Title: Metabolites identified in young leaves of sweet potato (Ipomoea batatas) cultivar Jane

Young leaves of the sweet potato cultivar Jane were collected from field-grown plants in South Africa, frozen in liquid nitrogen, and extracted with cold 80% methanol. The extracts were analysed by reversed-phase liquid chromatography coupled to a quadrupole time-of-flight mass spectrometer in negative ion mode. Compounds were named by matching their fragment spectra to reference libraries.

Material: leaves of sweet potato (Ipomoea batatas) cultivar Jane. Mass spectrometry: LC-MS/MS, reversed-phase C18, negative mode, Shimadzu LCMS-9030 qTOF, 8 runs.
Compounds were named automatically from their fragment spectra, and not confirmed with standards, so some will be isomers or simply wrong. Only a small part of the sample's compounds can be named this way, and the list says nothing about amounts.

Molecule	Runs seen in
3,4,5-Tricaffeoylquinic acid	8/8
Chlorogenic acid	8/8
Caffeic acid	7/8
3,4-Dicaffeoylquinic acid	3/8

Every compound listed is a caffeic acid derivative: free caffeic acid, chlorogenic acid (caffeoylquinic acid), and esters of quinic acid carrying two or three caffeoyl groups. These hydroxycinnamate phenolics come from the phenylpropanoid pathway. The exact positions of the caffeoyl groups come from library matches, and positional isomers are hard to tell apart by fragment spectra alone.